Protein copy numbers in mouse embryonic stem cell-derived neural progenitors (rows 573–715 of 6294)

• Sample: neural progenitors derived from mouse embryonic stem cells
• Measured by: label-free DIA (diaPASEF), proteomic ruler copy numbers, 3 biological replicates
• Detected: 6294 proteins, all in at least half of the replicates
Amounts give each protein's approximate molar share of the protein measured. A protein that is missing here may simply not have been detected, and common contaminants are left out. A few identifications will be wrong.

{"rank": 573, "symbol": "Ptrh2", "protein": "Peptidyl-tRNA hydrolase 2, mitochondrial", "share (%)": 0.029}
{"rank": 574, "symbol": "Rad23b", "protein": "UV excision repair protein RAD23 homolog B", "share (%)": 0.029}
{"rank": 575, "symbol": "Myef2", "protein": "Myelin expression factor 2", "share (%)": 0.029}
{"rank": 576, "symbol": "Macroh2a2", "protein": "Core histone macro-H2A.2", "share (%)": 0.029}
{"rank": 577, "symbol": "Nup85", "protein": "Nuclear pore complex protein Nup85", "share (%)": 0.029}
{"rank": 578, "symbol": "Pbdc1", "protein": "Protein PBDC1", "share (%)": 0.029}
{"rank": 579, "symbol": "Ube2c", "protein": "Ubiquitin-conjugating enzyme E2 C", "share (%)": 0.029}
{"rank": 580, "symbol": "Asns", "protein": "Asparagine synthetase [glutamine-hydrolyzing]", "share (%)": 0.029}
{"rank": 581, "symbol": "Matr3", "protein": "Matrin-3", "share (%)": 0.029}
{"rank": 582, "symbol": "Atxn7l3b", "protein": "Ataxin-7-like protein 3B", "share (%)": 0.029}
{"rank": 583, "symbol": "Arpc5", "protein": "Actin-related protein 2/3 complex subunit 5", "share (%)": 0.029}
{"rank": 584, "symbol": "Rbbp7", "protein": "Histone-binding protein RBBP7", "share (%)": 0.029}
{"rank": 585, "symbol": "Dad1", "protein": "Dolichyl-diphosphooligosaccharide--protein glycosyltransferase subunit DAD1", "share (%)": 0.029}
{"rank": 586, "symbol": "Dr1", "protein": "Protein Dr1", "share (%)": 0.029}
{"rank": 587, "symbol": "Psmd13", "protein": "26S proteasome non-ATPase regulatory subunit 13", "share (%)": 0.029}
{"rank": 588, "symbol": "Timm8b", "protein": "Mitochondrial import inner membrane translocase subunit Tim8 B", "share (%)": 0.029}
{"rank": 589, "symbol": "Hp1bp3", "protein": "Heterochromatin protein 1-binding protein 3", "share (%)": 0.029}
{"rank": 590, "symbol": "Msi1", "protein": "RNA-binding protein Musashi homolog 1", "share (%)": 0.029}
{"rank": 591, "symbol": "Sae1", "protein": "SUMO-activating enzyme subunit 1", "share (%)": 0.029}
{"rank": 592, "symbol": "Mapre1", "protein": "Microtubule-associated protein RP/EB family member 1", "share (%)": 0.029}
{"rank": 593, "symbol": "Clns1a", "protein": "Methylosome subunit pICln", "share (%)": 0.029}
{"rank": 594, "symbol": "Pin1", "protein": "Peptidyl-prolyl cis-trans isomerase NIMA-interacting 1", "share (%)": 0.029}
{"rank": 595, "symbol": "Nherf1", "protein": "Na(+)/H(+) exchange regulatory cofactor NHE-RF1", "share (%)": 0.028}
{"rank": 596, "symbol": "Tufm", "protein": "Elongation factor Tu, mitochondrial", "share (%)": 0.028}
{"rank": 597, "symbol": "Clta", "protein": "Clathrin light chain A", "share (%)": 0.028}
{"rank": 598, "symbol": "Psmc1", "protein": "26S proteasome regulatory subunit 4", "share (%)": 0.028}
{"rank": 599, "symbol": "Cks1b", "protein": "Cyclin-dependent kinases regulatory subunit 1", "share (%)": 0.028}
{"rank": 600, "symbol": "Ube2d1", "protein": "Ubiquitin-conjugating enzyme E2 D1", "share (%)": 0.028}
{"rank": 601, "symbol": "Elavl3", "protein": "ELAV-like protein 3", "share (%)": 0.028}
{"rank": 602, "symbol": "Rsl1d1", "protein": "Ribosomal L1 domain-containing protein 1", "share (%)": 0.028}
{"rank": 603, "symbol": "Uchl3", "protein": "Ubiquitin carboxyl-terminal hydrolase isozyme L3", "share (%)": 0.028}
{"rank": 604, "symbol": "Ncbp2", "protein": "Nuclear cap-binding protein subunit 2", "share (%)": 0.028}
{"rank": 605, "symbol": "Cisd1", "protein": "CDGSH iron-sulfur domain-containing protein 1", "share (%)": 0.028}
{"rank": 606, "symbol": "Btf3", "protein": "Transcription factor BTF3", "share (%)": 0.028}
{"rank": 607, "symbol": "Psmd12", "protein": "26S proteasome non-ATPase regulatory subunit 12", "share (%)": 0.028}
{"rank": 608, "symbol": "Tagln3", "protein": "Transgelin-3", "share (%)": 0.028}
{"rank": 609, "symbol": "Nasp", "protein": "Nuclear autoantigenic sperm protein", "share (%)": 0.028}
{"rank": 610, "symbol": "Psmd4", "protein": "26S proteasome non-ATPase regulatory subunit 4", "share (%)": 0.028}
{"rank": 611, "symbol": "Srsf5", "protein": "Serine/arginine-rich splicing factor 5", "share (%)": 0.028}
{"rank": 612, "symbol": "H2bc21/H2bc26/H2bu2", "protein": "Histone H2B type 2-E", "share (%)": 0.028}
{"rank": 613, "symbol": "Ddah2", "protein": "Putative hydrolase DDAH2", "share (%)": 0.028}
{"rank": 614, "symbol": "Hmga2", "protein": "High mobility group protein HMGI-C", "share (%)": 0.027}
{"rank": 615, "symbol": "Gsto1", "protein": "Glutathione S-transferase omega-1", "share (%)": 0.027}
{"rank": 616, "symbol": "Cbx5", "protein": "Chromobox protein homolog 5", "share (%)": 0.027}
{"rank": 617, "symbol": "Eif4e", "protein": "Eukaryotic translation initiation factor 4E", "share (%)": 0.027}
{"rank": 618, "symbol": "Psme1", "protein": "Proteasome activator complex subunit 1", "share (%)": 0.027}
{"rank": 619, "symbol": "Mrfap1", "protein": "MORF4 family-associated protein 1", "share (%)": 0.027}
{"rank": 620, "symbol": "Mrpl45", "protein": "Large ribosomal subunit protein mL45", "share (%)": 0.027}
{"rank": 621, "symbol": "Chchd2", "protein": "Coiled-coil-helix-coiled-coil-helix domain-containing protein 2", "share (%)": 0.027}
{"rank": 622, "symbol": "Macroh2a1", "protein": "Core histone macro-H2A.1", "share (%)": 0.027}
{"rank": 623, "symbol": "Sf1", "protein": "Splicing factor 1", "share (%)": 0.027}
{"rank": 624, "symbol": "Eif2s3x", "protein": "Eukaryotic translation initiation factor 2 subunit 3, X-linked", "share (%)": 0.027}
{"rank": 625, "symbol": "Rpl9-ps1", "protein": "60S ribosomal protein L9", "share (%)": 0.027}
{"rank": 626, "symbol": "Rab6a", "protein": "Ras-related protein Rab-6A", "share (%)": 0.027}
{"rank": 627, "symbol": "Mdp1", "protein": "Magnesium-dependent phosphatase 1", "share (%)": 0.027}
{"rank": 628, "symbol": "Ndufa8", "protein": "NADH dehydrogenase [ubiquinone] 1 alpha subcomplex subunit 8", "share (%)": 0.027}
{"rank": 629, "symbol": "Eif3g", "protein": "Eukaryotic translation initiation factor 3 subunit G", "share (%)": 0.027}
{"rank": 630, "symbol": "Gpi", "protein": "Glucose-6-phosphate isomerase", "share (%)": 0.027}
{"rank": 631, "symbol": "Cdk4", "protein": "Cyclin-dependent kinase 4", "share (%)": 0.027}
{"rank": 632, "symbol": "Pnp", "protein": "Purine nucleoside phosphorylase", "share (%)": 0.027}
{"rank": 633, "symbol": "Pcbp4", "protein": "Poly(rC)-binding protein 4", "share (%)": 0.026}
{"rank": 634, "symbol": "Qdpr", "protein": "Dihydropteridine reductase", "share (%)": 0.026}
{"rank": 635, "symbol": "Kpnb1", "protein": "Importin subunit beta-1", "share (%)": 0.026}
{"rank": 636, "symbol": "Rfc5", "protein": "Replication factor C subunit 5", "share (%)": 0.026}
{"rank": 637, "symbol": "Cyb5a", "protein": "Cytochrome b5", "share (%)": 0.026}
{"rank": 638, "symbol": "Sgta", "protein": "Small glutamine-rich tetratricopeptide repeat-containing protein alpha", "share (%)": 0.026}
{"rank": 639, "symbol": "Fhl1", "protein": "Four and a half LIM domains protein 1", "share (%)": 0.026}
{"rank": 640, "symbol": "Bola1", "protein": "BolA-like protein 1", "share (%)": 0.026}
{"rank": 641, "symbol": "Arf5", "protein": "ADP-ribosylation factor 5", "share (%)": 0.026}
{"rank": 642, "symbol": "Gabarapl2", "protein": "Gamma-aminobutyric acid receptor-associated protein-like 2", "share (%)": 0.026}
{"rank": 643, "symbol": "Tmed9", "protein": "Transmembrane emp24 domain-containing protein 9", "share (%)": 0.026}
{"rank": 644, "symbol": "Gar1", "protein": "H/ACA ribonucleoprotein complex subunit 1", "share (%)": 0.026}
{"rank": 645, "symbol": "Uqcrc2", "protein": "Cytochrome b-c1 complex subunit 2, mitochondrial", "share (%)": 0.026}
{"rank": 646, "symbol": "Ndufv2", "protein": "NADH dehydrogenase [ubiquinone] flavoprotein 2, mitochondrial", "share (%)": 0.026}
{"rank": 647, "symbol": "Sec22b", "protein": "Vesicle-trafficking protein SEC22b", "share (%)": 0.026}
{"rank": 648, "symbol": "Pafah1b1", "protein": "Platelet-activating factor acetylhydrolase IB subunit beta", "share (%)": 0.026}
{"rank": 649, "symbol": "Dnaja2", "protein": "DnaJ homolog subfamily A member 2", "share (%)": 0.026}
{"rank": 650, "symbol": "Igf2bp3", "protein": "Insulin-like growth factor 2 mRNA-binding protein 3", "share (%)": 0.026}
{"rank": 651, "symbol": "Arpc2", "protein": "Actin-related protein 2/3 complex subunit 2", "share (%)": 0.026}
{"rank": 652, "symbol": "Cnn3", "protein": "Calponin-3", "share (%)": 0.025}
{"rank": 653, "symbol": "Shmt2", "protein": "Serine hydroxymethyltransferase, mitochondrial", "share (%)": 0.025}
{"rank": 654, "symbol": "Tfg", "protein": "TFG protein", "share (%)": 0.025}
{"rank": 655, "symbol": "Cstb", "protein": "Cystatin-B", "share (%)": 0.025}
{"rank": 656, "symbol": "Dnajc8", "protein": "DnaJ homolog subfamily C member 8", "share (%)": 0.025}
{"rank": 657, "symbol": "Arpc5l", "protein": "Actin-related protein 2/3 complex subunit 5-like protein", "share (%)": 0.025}
{"rank": 658, "symbol": "Cul4a", "protein": "Cullin-4A", "share (%)": 0.025}
{"rank": 659, "symbol": "Psmb3", "protein": "Proteasome subunit beta type-3", "share (%)": 0.025}
{"rank": 660, "symbol": "Ddost", "protein": "Dolichyl-diphosphooligosaccharide--protein glycosyltransferase 48 kDa subunit", "share (%)": 0.025}
{"rank": 661, "symbol": "Adss2", "protein": "Adenylosuccinate synthetase isozyme 2", "share (%)": 0.025}
{"rank": 662, "symbol": "Znf706", "protein": "Zinc finger protein 706", "share (%)": 0.025}
{"rank": 663, "symbol": "Trp53i11", "protein": "Tumor protein p53-inducible protein 11", "share (%)": 0.025}
{"rank": 664, "symbol": "Pycr3", "protein": "Pyrroline-5-carboxylate reductase 3", "share (%)": 0.025}
{"rank": 665, "symbol": "Uqcrc1", "protein": "Cytochrome b-c1 complex subunit 1, mitochondrial", "share (%)": 0.025}
{"rank": 666, "symbol": "Rap1a/Rap1b", "protein": "Ras-related protein Rap-1A", "share (%)": 0.025}
{"rank": 667, "symbol": "Atp6v1e1", "protein": "V-type proton ATPase subunit E 1", "share (%)": 0.025}
{"rank": 668, "symbol": "Rbm39", "protein": "RNA-binding protein 39", "share (%)": 0.025}
{"rank": 669, "symbol": "Prdx5", "protein": "Peroxiredoxin-5, mitochondrial", "share (%)": 0.024}
{"rank": 670, "symbol": "Mrto4", "protein": "mRNA turnover protein 4 homolog", "share (%)": 0.024}
{"rank": 671, "symbol": "Ppa1", "protein": "Inorganic pyrophosphatase", "share (%)": 0.024}
{"rank": 672, "symbol": "Clic1", "protein": "Chloride intracellular channel protein 1", "share (%)": 0.024}
{"rank": 673, "symbol": "Eif3i", "protein": "Eukaryotic translation initiation factor 3 subunit I", "share (%)": 0.024}
{"rank": 674, "symbol": "Fscn1", "protein": "Fascin", "share (%)": 0.024}
{"rank": 675, "symbol": "Eif3f", "protein": "Eukaryotic translation initiation factor 3 subunit F", "share (%)": 0.024}
{"rank": 676, "symbol": "Psmd9", "protein": "26S proteasome non-ATPase regulatory subunit 9", "share (%)": 0.024}
{"rank": 677, "symbol": "Arl8a/Arl8b", "protein": "ADP-ribosylation factor-like protein 8A", "share (%)": 0.024}
{"rank": 678, "symbol": "Gmfb", "protein": "Glia maturation factor beta", "share (%)": 0.024}
{"rank": 679, "symbol": "Strap", "protein": "Serine-threonine kinase receptor-associated protein", "share (%)": 0.024}
{"rank": 680, "symbol": "Ldhb", "protein": "L-lactate dehydrogenase B chain", "share (%)": 0.024}
{"rank": 681, "symbol": "Limd2", "protein": "LIM domain-containing protein 2", "share (%)": 0.024}
{"rank": 682, "symbol": "Ywhah", "protein": "14-3-3 protein eta", "share (%)": 0.024}
{"rank": 683, "symbol": "Mcm7", "protein": "DNA replication licensing factor MCM7", "share (%)": 0.023}
{"rank": 684, "symbol": "Prps2", "protein": "Ribose-phosphate pyrophosphokinase 2", "share (%)": 0.023}
{"rank": 685, "symbol": "Actl6a", "protein": "Actin-like protein 6A", "share (%)": 0.023}
{"rank": 686, "symbol": "Mesd", "protein": "LRP chaperone MESD", "share (%)": 0.023}
{"rank": 687, "symbol": "Actr2", "protein": "Actin-related protein 2", "share (%)": 0.023}
{"rank": 688, "symbol": "Copz1", "protein": "Coatomer subunit zeta-1", "share (%)": 0.023}
{"rank": 689, "symbol": "Slirp", "protein": "SRA stem-loop-interacting RNA-binding protein, mitochondrial", "share (%)": 0.023}
{"rank": 690, "symbol": "Mpdu1", "protein": "Mannose-P-dolichol utilization defect 1 protein", "share (%)": 0.023}
{"rank": 691, "symbol": "Usp14", "protein": "Ubiquitin carboxyl-terminal hydrolase 14", "share (%)": 0.023}
{"rank": 692, "symbol": "Ssr4", "protein": "Translocon-associated protein subunit delta", "share (%)": 0.023}
{"rank": 693, "symbol": "Psmd14", "protein": "26S proteasome non-ATPase regulatory subunit 14", "share (%)": 0.023}
{"rank": 694, "symbol": "Vps25", "protein": "Vacuolar protein-sorting-associated protein 25", "share (%)": 0.023}
{"rank": 695, "symbol": "Rbp1", "protein": "Retinol-binding protein 1", "share (%)": 0.023}
{"rank": 696, "symbol": "Gstp1", "protein": "Glutathione S-transferase P 1", "share (%)": 0.023}
{"rank": 697, "symbol": "Edf1", "protein": "Endothelial differentiation-related factor 1", "share (%)": 0.023}
{"rank": 698, "symbol": "Polr2c", "protein": "DNA-directed RNA polymerase II subunit RPB3", "share (%)": 0.023}
{"rank": 699, "symbol": "Dtymk", "protein": "Thymidylate kinase", "share (%)": 0.023}
{"rank": 700, "symbol": "Nup93", "protein": "Nuclear pore complex protein Nup93", "share (%)": 0.023}
{"rank": 701, "symbol": "Phpt1", "protein": "14 kDa phosphohistidine phosphatase", "share (%)": 0.023}
{"rank": 702, "symbol": "Phf5a", "protein": "PHD finger-like domain-containing protein 5A", "share (%)": 0.022}
{"rank": 703, "symbol": "Lypla1", "protein": "Acyl-protein thioesterase 1", "share (%)": 0.022}
{"rank": 704, "symbol": "Luc7l2", "protein": "Putative RNA-binding protein Luc7-like 2", "share (%)": 0.022}
{"rank": 705, "symbol": "Mcm5", "protein": "DNA replication licensing factor MCM5", "share (%)": 0.022}
{"rank": 706, "symbol": "Msi2", "protein": "RNA-binding protein Musashi homolog 2", "share (%)": 0.022}
{"rank": 707, "symbol": "Nolc1", "protein": "Nucleolar and coiled-body phosphoprotein 1", "share (%)": 0.022}
{"rank": 708, "symbol": "Etfb", "protein": "Electron transfer flavoprotein subunit beta", "share (%)": 0.022}
{"rank": 709, "symbol": "Ilf3", "protein": "Interleukin enhancer-binding factor 3", "share (%)": 0.022}
{"rank": 710, "symbol": "Puf60", "protein": "Poly(U)-binding-splicing factor PUF60", "share (%)": 0.022}
{"rank": 711, "symbol": "Crkl", "protein": "Crk-like protein", "share (%)": 0.022}
{"rank": 712, "symbol": "Grb2", "protein": "Growth factor receptor-bound protein 2", "share (%)": 0.022}
{"rank": 713, "symbol": "Etf1", "protein": "Eukaryotic peptide chain release factor subunit 1", "share (%)": 0.022}
{"rank": 714, "symbol": "Ndufaf2", "protein": "NADH dehydrogenase [ubiquinone] 1 alpha subcomplex assembly factor 2", "share (%)": 0.022}
{"rank": 715, "symbol": "Capza1", "protein": "F-actin-capping protein subunit alpha-1", "share (%)": 0.022}